## lpxO2 (Lipopolysaccharide biosynthetic protein LpxO2) in Pseudomonas aeruginosa [Q9I522]

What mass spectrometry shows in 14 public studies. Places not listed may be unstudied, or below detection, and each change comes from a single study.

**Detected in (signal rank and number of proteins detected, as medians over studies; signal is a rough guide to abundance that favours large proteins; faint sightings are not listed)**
cultured cells (Pseudomonas aeruginosa with Pseudomonas phage WCHPA-P1) | #550 of 3400 (1 study)
cultured cells (Pseudomonas aeruginosa with Pseudomonas phage phiKZ) | #1300 of 3000 (2 studies, 950 to 1600)
cultured cells | #1300 of 3000 (11 studies, middle half 860 to 1400)
intracellular in epithelial cells (Pseudomonas aeruginosa with Homo sapiens) | #1900 of 4200 (1 study)

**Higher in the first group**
carbenicillin (4 h) vs untreated 4 h control, in Pseudomonas aeruginosa clinical isolate LESB58 grown in cation-adjusted Mueller-Hinton broth: 2.6-fold (n=4)

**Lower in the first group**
hydrogen peroxide (2 h) vs untreated 2 h control, in Pseudomonas aeruginosa clinical isolate LESB58 grown in cation-adjusted Mueller-Hinton broth: 2.6-fold (n=4)
24 h carbon starvation (after nitrogen starvation) vs 48 h nitrogen starvation, in Pseudomonas aeruginosa UCBPP-PA14 cells in MOPS minimal medium: 2-fold (n=4)

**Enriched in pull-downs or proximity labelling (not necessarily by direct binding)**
heme probe IW39 vs DMSO, cells grown in minimal medium, in probe-labelled, biotin-enriched proteins from Pseudomonas aeruginosa PAO1 cells: 2.2-fold (n=4)